Title: fdhB1 F420-dependent formate dehydrogenase 1 subunit beta, Methanococcus maripaludis

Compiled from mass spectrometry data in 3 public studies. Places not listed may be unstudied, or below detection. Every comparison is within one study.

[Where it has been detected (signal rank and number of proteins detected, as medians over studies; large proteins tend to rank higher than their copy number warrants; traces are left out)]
- cultured cells (Methanococcus maripaludis with Desulfovibrio vulgaris); no. 41 of 3000 (1 study)
- cultured cells; no. 29 of 730 (3 studies, 20 to 250)

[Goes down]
- HR2 coculture sample 300 vs ancestral coculture — syntrophic coculture of Methanococcus maripaludis and Desulfovibrio vulgaris — 5.9x (n=5)
- HR2 coculture sample 1000 vs ancestral coculture — syntrophic coculture of Methanococcus maripaludis and Desulfovibrio vulgaris — 3.7x (n=5)